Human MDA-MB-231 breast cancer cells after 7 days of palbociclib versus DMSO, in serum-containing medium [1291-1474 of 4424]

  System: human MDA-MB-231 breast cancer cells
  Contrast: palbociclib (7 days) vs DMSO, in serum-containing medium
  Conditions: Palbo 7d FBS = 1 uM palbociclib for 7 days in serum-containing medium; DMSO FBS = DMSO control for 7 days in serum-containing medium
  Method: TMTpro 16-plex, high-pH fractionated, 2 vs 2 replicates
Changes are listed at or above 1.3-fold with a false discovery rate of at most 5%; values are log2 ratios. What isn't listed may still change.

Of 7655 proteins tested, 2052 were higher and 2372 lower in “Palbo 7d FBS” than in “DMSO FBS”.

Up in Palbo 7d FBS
Sialidase-1 (NEU1): +0.9, 2/2 agree; Phosphatidylinositol 4-kinase type 2-alpha (PI4K2A): +0.9, 2/2 agree; Integrin alpha-V (ITGAV): +0.9, 2/2 agree; TRIO and F-actin-binding protein (TRIOBP): +0.9, 2/2 agree; LETM1 domain-containing protein 1 (LETMD1): +0.9, 2/2 agree; DENN domain-containing protein 3 (DENND3): +0.9, 2/2 agree; Bridge-like lipid transfer protein family member 1 (BLTP1): +0.9, 2/2 agree; Beta-1,4-galactosyltransferase 1 (B4GALT1): +0.9, 2/2 agree; Vesicle-associated membrane protein 3 (VAMP3): +0.9, 2/2 agree; Voltage-dependent calcium channel subunit alpha-2/delta-1 (CACNA2D1): +0.9, 2/2 agree.
IgG receptor FcRn large subunit p51 (FCGRT): +0.9, 2/2 agree; Ethylmalonyl-CoA decarboxylase (ECHDC1): +0.9, 2/2 agree; Tyrosine-protein kinase receptor TYRO3 (TYRO3): +0.9, 2/2 agree; Endonuclease G, mitochondrial (ENDOG): +0.9, 2/2 agree; Metal cation symporter ZIP8 (SLC39A8): +0.9, 2/2 agree; Caldesmon (CALD1): +0.9, 2/2 agree; Glucosamine-6-phosphate deaminase 2 (GNPDA2): +0.9, 2/2 agree; RING finger protein 11 (RNF11): +0.8, 2/2 agree; Collagen alpha-1(XII) chain (COL12A1): +0.8, 2/2 agree; Tumor necrosis factor receptor superfamily member 10D (TNFRSF10D): +0.8, 2/2 agree.
Long-chain fatty acid transport protein 1 (SLC27A1): +0.8, 2/2 agree; Inhibitor of nuclear factor kappa-B kinase subunit epsilon (IKBKE): +0.8, 2/2 agree; Fibrillin-1 (FBN1): +0.8, 2/2 agree; Ankycorbin (RAI14): +0.8, 2/2 agree; Inorganic pyrophosphatase 2, mitochondrial (PPA2): +0.8, 2/2 agree; Microfibril-associated glycoprotein 3 (MFAP3): +0.8, 2/2 agree; Teneurin-3 (TENM3): +0.8, 2/2 agree; Bcl-2 homologous antagonist/killer (BAK1): +0.8, 2/2 agree; Receptor-type tyrosine-protein phosphatase gamma (PTPRG): +0.8, 2/2 agree; TOM1-like protein 2 (TOM1L2): +0.8, 2/2 agree.
RNA-binding protein 47 (RBM47): +0.8, 2/2 agree; Epididymis-specific alpha-mannosidase (MAN2B2): +0.8, 2/2 agree; Proteasome subunit beta type-9 (PSMB9): +0.8, 2/2 agree; AP-2 complex subunit mu (AP2M1): +0.8, 2/2 agree; Zinc finger and BTB domain-containing protein 38 (ZBTB38): +0.8, 2/2 agree; Schlafen family member 5 (SLFN5): +0.8, 2/2 agree; Glutaredoxin-1 (GLRX): +0.8, 2/2 agree; 2-oxoisovalerate dehydrogenase subunit alpha, mitochondrial (BCKDHA): +0.8, 2/2 agree; Protein phosphatase Slingshot homolog 1 (SSH1): +0.8, 2/2 agree; Peroxisomal acyl-coenzyme A oxidase 3 (ACOX3): +0.8, 2/2 agree.
Integrin beta-1 (ITGB1): +0.8, 2/2 agree; Lipoamide acyltransferase component of branched-chain alpha-keto acid dehydrogenase complex, mitochondrial (DBT): +0.8, 2/2 agree; Acylphosphatase-2 (ACYP2): +0.8, 2/2 agree; High affinity cAMP-specific and IBMX-insensitive 3',5'-cyclic phosphodiesterase 8A (PDE8A): +0.8, 2/2 agree; (Lyso)-N-acylphosphatidylethanolamine lipase (ABHD4): +0.8, 2/2 agree; Secretory carrier-associated membrane protein 1 (SCAMP1): +0.8, 2/2 agree; Membrane-associated progesterone receptor component 2 (PGRMC2): +0.8, 2/2 agree; E3 ubiquitin-protein ligase CBL-B (CBLB): +0.8, 2/2 agree; Catenin alpha-2 (CTNNA2): +0.8, 2/2 agree; C-Jun-amino-terminal kinase-interacting protein 3 (MAPK8IP3): +0.8, 2/2 agree.
Vam6/Vps39-like protein (VPS39): +0.8, 2/2 agree; Protein S100-A11 (S100A11): +0.8, 2/2 agree; Endoplasmic reticulum resident protein 44 (ERP44): +0.8, 2/2 agree; Calcium-binding and coiled-coil domain-containing protein 2 (CALCOCO2): +0.8, 2/2 agree; ATP-binding cassette sub-family C member 5 (ABCC5): +0.8, 2/2 agree; Cytochrome b-245 light chain (CYBA): +0.8, 2/2 agree; Syntaxin-6 (STX6): +0.8, 2/2 agree; Laminin subunit gamma-1 (LAMC1): +0.8, 2/2 agree; ADP-ribosylation factor-like protein 8B (ARL8B): +0.8, 2/2 agree; Inositol-trisphosphate 3-kinase C (ITPKC): +0.8, 2/2 agree.
Superkiller complex protein 3 (SKIC3): +0.8, 2/2 agree; Inactive hydroxysteroid dehydrogenase-like protein 1 (HSDL1): +0.8, 2/2 agree; Peroxisome biogenesis factor 2 (PEX2): +0.8, 2/2 agree; Coiled-coil domain-containing protein 92 (CCDC92): +0.8, 2/2 agree; Heme oxygenase 2 (HMOX2): +0.8, 2/2 agree; Pyruvate dehydrogenase phosphatase regulatory subunit, mitochondrial (PDPR): +0.8, 2/2 agree; Carbohydrate sulfotransferase 11 (CHST11): +0.8, 2/2 agree; Thiol S-methyltransferase TMT1B (TMT1B): +0.8, 2/2 agree; Receptor-type tyrosine-protein phosphatase F (PTPRF): +0.8, 2/2 agree; Phospholipase D2 (PLD2): +0.8, 2/2 agree.
TNF receptor-associated factor 1 (TRAF1): +0.8, 2/2 agree; Rap guanine nucleotide exchange factor 2 (RAPGEF2): +0.8, 2/2 agree; TSC22 domain family protein 4 (TSC22D4): +0.8, 2/2 agree; Polypeptide N-acetylgalactosaminyltransferase 2 (GALNT2): +0.8, 2/2 agree; F-box/LRR-repeat protein 20 (FBXL20): +0.8, 2/2 agree; Neurogenic locus notch homolog protein 2 (NOTCH2): +0.8, 2/2 agree; Mitochondrial inner membrane m-AAA protease component paraplegin (SPG7): +0.8, 2/2 agree; Tyrosine-protein kinase JAK1 (JAK1): +0.8, 2/2 agree; UDP-glucose:glycoprotein glucosyltransferase 1 (UGGT1): +0.8, 2/2 agree; Bromodomain and WD repeat-containing protein 3 (BRWD3): +0.8, 2/2 agree.
CBP80/20-dependent translation initiation factor (CTIF): +0.8, 2/2 agree; SH2 domain-containing protein 3A (SH2D3A): +0.8, 2/2 agree; Mechanosensitive cation channel TMEM63B (TMEM63B): +0.8, 2/2 agree; Mitochondrial glutamate carrier 1 (SLC25A22): +0.8, 2/2 agree; Protein mono-ADP-ribosyltransferase PARP4 (PARP4): +0.8, 2/2 agree; Endoplasmic reticulum transmembrane helix translocase (ATP13A1): +0.8, 2/2 agree; Small ribosomal subunit protein bS21m (MRPS21): +0.8, 2/2 agree; Peroxiredoxin-6 (PRDX6): +0.8, 2/2 agree; DnaJ homolog subfamily C member 10 (DNAJC10): +0.8, 2/2 agree; Protein transport protein Sec31A (SEC31A): +0.8, 2/2 agree.
Atlastin-3 (ATL3): +0.8, 2/2 agree; Sterile alpha motif domain-containing protein 9-like (SAMD9L): +0.8, 2/2 agree.

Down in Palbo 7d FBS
GMP synthase [glutamine-hydrolyzing] (GMPS): -1.0, 2/2 agree; Ubiquitin carboxyl-terminal hydrolase 13 (USP13): -1.0, 2/2 agree; Transcription factor AP-2 gamma (TFAP2C): -1.0, 2/2 agree; DNA replication licensing factor MCM4 (MCM4): -1.0, 2/2 agree; mRNA turnover protein 4 homolog (MRTO4): -1.0, 2/2 agree; DNA repair protein RAD51 homolog 1 (RAD51): -1.0, 2/2 agree; Actin-related protein 8 (ACTR8): -1.0, 2/2 agree; Cytotoxic granule associated RNA binding protein TIA1 (TIA1): -1.0, 2/2 agree; 28S rRNA (cytosine(4447)-C(5))-methyltransferase (NOP2): -1.0, 2/2 agree; Chromatin assembly factor 1 subunit B (CHAF1B): -1.0, 2/2 agree; Alpha-taxilin (TXLNA): -1.0, 2/2 agree; Heterogeneous nuclear ribonucleoprotein A3 (HNRNPA3): -1.0, 2/2 agree; Histone acetyltransferase KAT5 (KAT5): -1.0, 2/2 agree; Probable rRNA-processing protein EBP2 (EBNA1BP2): -1.0, 2/2 agree; E3 ubiquitin-protein ligase Jade-2 (JADE2): -1.0, 2/2 agree; Microtubule nucleation factor SSNA1 (SSNA1): -1.0, 2/2 agree; Sperm surface protein Sp17 (SPA17): -1.0, 2/2 agree; DDB1- and CUL4-associated factor 1 (DCAF1): -1.0, 2/2 agree; Transcriptional repressor p66-beta (GATAD2B): -1.0, 2/2 agree; Protein Wiz (WIZ): -1.0, 2/2 agree; Negative elongation factor E (NELFE): -1.0, 2/2 agree; Glycerol-3-phosphate acyltransferase 3 (GPAT3): -1.0, 2/2 agree; p21-activated protein kinase-interacting protein 1 (PAK1IP1): -1.0, 2/2 agree; Zinc finger protein 281 (ZNF281): -1.0, 2/2 agree.
PH-interacting protein (PHIP): -1.0, 2/2 agree; Cyclin-dependent kinases regulatory subunit 2 (CKS2): -1.0, 2/2 agree; Ribosomal RNA processing protein 36 homolog (RRP36): -1.0, 2/2 agree; E3 ubiquitin-protein ligase RNF168 (RNF168): -1.0, 2/2 agree; Splicing factor 3A subunit 2 (SF3A2): -1.0, 2/2 agree; Nucleophosmin (NPM1): -1.0, 2/2 agree; Complex III assembly factor LYRM7 (LYRM7): -1.0, 2/2 agree; Kanadaptin (SLC4A1AP): -1.0, 2/2 agree; Transcription initiation factor IIA subunit 1 (GTF2A1): -1.0, 2/2 agree; Phosducin-like protein 3 (PDCL3): -1.0, 2/2 agree; Zinc finger CCCH domain-containing protein 18 (ZC3H18): -1.0, 2/2 agree; Upstream stimulatory factor 2 (USF2): -1.0, 2/2 agree; CLK4-associating serine/arginine rich protein (CLASRP): -1.0, 2/2 agree; WD repeat domain-containing protein 83 (WDR83): -1.0, 2/2 agree; DNA replication licensing factor MCM5 (MCM5): -1.0, 2/2 agree; pre-rRNA 2'-O-ribose RNA methyltransferase FTSJ3 (FTSJ3): -1.0, 2/2 agree; Pleiotropic regulator 1 (PLRG1): -1.0, 2/2 agree; PR domain zinc finger protein 15 (PRDM15): -1.0, 2/2 agree; Probable ATP-dependent RNA helicase DDX20 (DDX20): -1.0, 2/2 agree; Nurim (NRM): -1.0, 2/2 agree; DNA replication licensing factor MCM6 (MCM6): -1.0, 2/2 agree; Replication protein A 32 kDa subunit (RPA2): -1.0, 2/2 agree; RNA polymerase-associated protein LEO1 (LEO1): -1.0, 2/2 agree; Transcription termination factor 1 (TTF1): -1.0, 2/2 agree.
Transcription initiation factor IIA subunit 2 (GTF2A2): -1.0, 2/2 agree; Pre-mRNA-processing factor 19 (PRPF19): -1.0, 2/2 agree; Caprin-1 (CAPRIN1): -1.0, 2/2 agree; KRR1 small subunit processome component homolog (KRR1): -1.0, 2/2 agree; DNA polymerase epsilon catalytic subunit A (POLE): -1.0, 2/2 agree; Zinc finger E-box-binding homeobox 1 (ZEB1): -1.0, 2/2 agree; DNA methyltransferase 1-associated protein 1 (DMAP1): -1.0, 2/2 agree; DnaJ homolog subfamily C member 2 (DNAJC2): -1.0, 2/2 agree; Fanconi anemia group G protein (FANCG): -1.0, 2/2 agree; GON-4-like protein (GON4L): -1.0, 2/2 agree; Protein SHQ1 homolog (SHQ1): -1.0, 2/2 agree; Probable JmjC domain-containing histone demethylation protein 2C (JMJD1C): -1.0, 2/2 agree; U3 small nucleolar RNA-associated protein 25 homolog (UTP25): -1.0, 2/2 agree; rRNA N(6)-adenosine-methyltransferase METTL5 (METTL5): -1.0, 2/2 agree; WD repeat-containing protein 75 (WDR75): -1.0, 2/2 agree; Protein BTG3 (BTG3): -1.0, 2/2 agree; Nucleoporin Nup37 (NUP37): -1.0, 2/2 agree; Chromosome transmission fidelity protein 18 homolog (CHTF18): -1.0, 2/2 agree; Signal recognition particle 9 kDa protein (SRP9): -1.0, 2/2 agree; Kinetochore-associated protein NSL1 homolog (NSL1): -1.0, 2/2 agree; U4/U6 small nuclear ribonucleoprotein Prp4 (PRPF4): -1.0, 2/2 agree; U5 small nuclear ribonucleoprotein 200 kDa helicase (SNRNP200): -1.0, 2/2 agree; X-ray repair cross-complementing protein 6 (XRCC6): -1.0, 2/2 agree; DNA-directed RNA polymerase II subunit RPB9 (POLR2I): -1.0, 2/2 agree.
RNA polymerase II subunit A C-terminal domain phosphatase SSU72 (SSU72): -1.0, 2/2 agree; Cleavage and polyadenylation specificity factor subunit 5 (NUDT21): -1.0, 2/2 agree; Target of EGR1 protein 1 (TOE1): -1.0, 2/2 agree; Runt-related transcription factor 2 (RUNX2): -1.0, 2/2 agree; Ribosomal RNA processing protein 1 homolog B (RRP1B): -1.0, 2/2 agree; Heterogeneous nuclear ribonucleoprotein U (HNRNPU): -1.0, 2/2 agree; ATP-binding cassette sub-family F member 2 (ABCF2): -1.0, 2/2 agree; Histone acetyltransferase type B catalytic subunit (HAT1): -1.0, 2/2 agree; U3 small nucleolar RNA-associated protein 6 homolog (UTP6): -1.0, 2/2 agree; SWI/SNF complex subunit SMARCC1 (SMARCC1): -1.0, 2/2 agree; Katanin p60 ATPase-containing subunit A1 (KATNA1): -1.0, 2/2 agree; WD40 repeat-containing protein SMU1 (SMU1): -1.0, 2/2 agree; G protein pathway suppressor 2 (GPS2): -1.0, 2/2 agree; Ribosomal RNA processing protein 1 homolog A (RRP1): -1.0, 2/2 agree; Sister chromatid cohesion protein DCC1 (DSCC1): -1.0, 2/2 agree; Centrosomal protein POC5 (POC5): -1.0, 2/2 agree; Transcription factor JunB (JUNB): -1.0, 2/2 agree; E3 ubiquitin-protein ligase RLIM (RLIM): -1.0, 2/2 agree; Thyroid transcription factor 1-associated protein 26 (CCDC59): -1.0, 2/2 agree; MAX gene-associated protein (MGA): -1.0, 2/2 agree.